Title: Rattus norvegicus Snrnp70 – U1 small nuclear ribonucleoprotein 70 kDa

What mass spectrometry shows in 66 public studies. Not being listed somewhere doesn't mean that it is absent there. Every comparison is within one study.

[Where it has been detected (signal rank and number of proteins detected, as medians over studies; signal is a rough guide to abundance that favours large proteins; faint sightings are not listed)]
heart primordium — #320 of 7200 (1 study)
R28 cells — #270 of 4200 (1 study)
primitive heart tube — #410 of 7100 (1 study)
INS-1 cells — #430 of 5000 (1 study)
thymus — #400 of 3800 (1 study)
atrial cardiomyocytes — #490 of 4400 (1 study)
lung — #740 of 7600 (2 studies)
INS-1E cells — #710 of 6300 (2 studies, 380 to 1000)
bone marrow mesenchymal stromal cells — #860 of 7300 (1 study)
oligodendrocyte precursor cells — #610 of 3400 (1 study)
NR8383 cells — #820 of 6000 (1 study)
cultured neuronal cells — #880 of 6300 (1 study)
testis — #740 of 4400 (2 studies, 380 to 1100)
submandibular gland — #780 of 4700 (1 study)
kidney tubules — #970 of 5900 (1 study)
astrocytes — #800 of 3700 (1 study)
kidney — #1200 of 6500 (2 studies, 900 to 1600)
visual cortex — #690 of 1900 (1 study)
glomerulus — #1200 of 6200 (1 study)
cortical neurons — #930 of 3300 (2 studies, 720 to 1100)
cardiomyocyte-neuron co-culture — #860 of 2500 (1 study)
neurointermediate lobe of pituitary — #1500 of 7400 (2 studies, 1400 to 1600)
cardiac fibroblasts — #990 of 2800 (1 study)
skeletal muscle — #1100 of 3400 (1 study)
medial prefrontal cortex — #1300 of 4500 (1 study)
cardiomyocytes — #1200 of 4000 (3 studies, 980 to 2000)
ependymal cells — #680 of 1100 (1 study)
RCS cells — #1200 of 3400 (1 study)
nucleus accumbens — #1700 of 5900 (2 studies, 1500 to 1900)
PC12 cells — #1400 of 3700 (2 studies, 1200 to 1500)
medial amygdala — #1500 of 4500 (1 study)
spermatids — #1600 of 4200 (1 study)
heart — #1700 of 4500 (4 studies, 1100 to 2300)
spermatocytes — #1700 of 4300 (1 study)
hippocampus — #1800 of 4800 (7 studies, 1000 to 2400)
liver — #1600 of 3600 (6 studies, 1000 to 2200)
right atrium — #2100 of 5700 (1 study)
left atrium — #2000 of 5600 (1 study)
heart left ventricle — #1700 of 3300 (3 studies, 1000 to 2300)
left ventricle — #2200 of 5400 (1 study)
right ventricle — #2200 of 5300 (1 study)
colon — #1300 of 1800 (1 study)
frontal cortex — #2400 of 5800 (2 studies, 1700 to 3100)
trigeminal ganglion — #2200 of 4800 (1 study)
neocortex — #1900 of 3300 (1 study)
Sertoli cells — #2200 of 4400 (1 study)
brain — #2100 of 3900 (3 studies, 1800 to 2500)
spinal cord — #2900 of 6700 (2 studies, 1800 to 4100)
cerebellum molecular layer — #2900 of 5100 (1 study)

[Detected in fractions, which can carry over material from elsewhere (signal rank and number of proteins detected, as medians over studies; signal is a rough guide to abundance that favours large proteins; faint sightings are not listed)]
INS-1E cells, nucleus — #340 of 9300 (1 study)
L6 myoblasts, membranes — #320 of 6200 (1 study)
cardiomyocytes, membranes and myofilaments — #340 of 1500 (1 study)
liver, microsomes — #780 of 5400 (1 study)
cultured neuronal cells, culture medium — #800 of 2900 (1 study)
INS-1E cells, membranes — #1600 of 9300 (1 study)

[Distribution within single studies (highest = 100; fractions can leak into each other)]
testis 100, lung 48, kidney 48, skeletal muscle 28
fractions of INS-1E cells: nucleus 100, whole 17, membranes 10, cytoplasm 1

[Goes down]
3 days of differentiation vs undifferentiated myoblasts [membrane-enriched fraction of rat L6 myoblast cell line differentiated into myotubes]: 1.4× (n=3)

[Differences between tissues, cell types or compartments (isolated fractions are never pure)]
cardiac fibroblasts vs cardiomyocytes [Rattus norvegicus]: 3.8× higher (n=3)
cytoplasm vs total lysate [Rattus norvegicus INS-1E cells]: 21× lower (n=3)
membrane fraction vs total lysate [Rattus norvegicus INS-1E cells]: 2.1× lower (n=3)
nucleus vs total lysate [Rattus norvegicus INS-1E cells]: 5.6× higher (n=3)
leg muscle vs kidney [Rattus norvegicus]: 1.6× lower (n=4)
testis vs kidney [Rattus norvegicus]: 2.1× higher (n=4)
testis vs liver [Rattus norvegicus]: 2.4× higher (n=3)